**rpl32 (Large ribosomal subunit protein bL32c) in Arabidopsis thaliana**

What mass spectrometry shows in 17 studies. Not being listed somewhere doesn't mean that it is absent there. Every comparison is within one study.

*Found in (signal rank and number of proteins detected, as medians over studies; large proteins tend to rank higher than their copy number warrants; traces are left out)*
  whole plant — rank 660 of 4800 (4 studies, 430 to 1600)
  rosette — rank 1300 of 4600 (2 studies, 1200 to 1400)
  shoot — rank 1200 of 3800 (2 studies, 720 to 1700)
  seedling — rank 1500 of 4600 (6 studies, 500 to 3800)

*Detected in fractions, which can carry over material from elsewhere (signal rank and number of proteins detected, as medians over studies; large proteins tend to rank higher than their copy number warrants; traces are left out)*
  leaf, thylakoid membranes — rank 240 of 2000 (1 study)
  leaf, membranes — rank 480 of 2600 (1 study)
  seed, monosomes — rank 1100 of 6300 (1 study)

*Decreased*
  var1-1 mutant vs wild type, under cold stress at 12 °C — whole Arabidopsis thaliana plants — 2.3x (n=3)
  nitrogen starvation vs control with nitrogen — Arabidopsis thaliana Col-0 plants — 2.6x (n=4)
  carbon starvation vs control with carbon, in atg5 knockout — Arabidopsis thaliana plants — 1.7x (n=4)
  nitrogen starvation vs control with nitrogen, in atg5 knockout — Arabidopsis thaliana plants — 2.8x (n=4)
  nitrogen starvation vs control with nitrogen, in atg7 knockout — Arabidopsis thaliana plants — 9x (n=4)
  nitrogen starvation vs control with nitrogen, in atg8 nine-gene mutant — Arabidopsis thaliana plants — 3x (n=4)